== Cell division protein ZapA (SAUSA300_1040), Staphylococcus aureus ==

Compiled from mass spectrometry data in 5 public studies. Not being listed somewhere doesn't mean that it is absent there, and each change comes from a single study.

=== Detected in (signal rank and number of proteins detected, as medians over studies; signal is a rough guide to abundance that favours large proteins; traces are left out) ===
- cultured cells [no. 1000 of 1500 (5 studies, 540 to 1200)]

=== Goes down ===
- 6 µM L15 (5 h) vs DMSO [Staphylococcus aureus USA300 Lac (JE2) cells]: 2.9x (n=4)
- 6 h vs 3 h of growth [secreted proteins from Staphylococcus aureus USA300 LAC cultures grown in TSB]: 3.3x (n=4)
- growth on bovine serum vs growth on BHI [Staphylococcus aureus JE2 (MRSA) cultures grown on agar]: 3x (n=5)
- growth in milk vs growth on BHI [Staphylococcus aureus JE2 (MRSA) cultures grown on agar]: quantified only in BHI (n=5)
- growth in milk vs growth on bovine serum [Staphylococcus aureus JE2 (MRSA) cultures grown on agar]: quantified only in Serum (n=5)